# Staphylococcus aureus 6-carboxy-5,6,7,8-tetrahydropterin synthase (SAOUHSC_00720)

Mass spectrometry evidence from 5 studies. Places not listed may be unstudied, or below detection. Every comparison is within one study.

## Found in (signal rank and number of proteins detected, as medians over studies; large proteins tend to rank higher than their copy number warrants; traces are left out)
• cultured cells; rank 790 of 1500 (5 studies, 730 to 1100)

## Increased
• ciprofloxacin-resistant Staphylococcus aureus (strain NCTC 8325 background) vs ciprofloxacin-sensitive Staphylococcus aureus (strain NCTC 8325 background); ciprofloxacin-resistant vs ciprofloxacin-sensitive strain, both in TSB medium: 1.6× (n=3)

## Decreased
• ciprofloxacin-resistant Staphylococcus aureus (strain NCTC 8325 background); A549 cell infection environment vs TSB medium: 2.7× (n=3)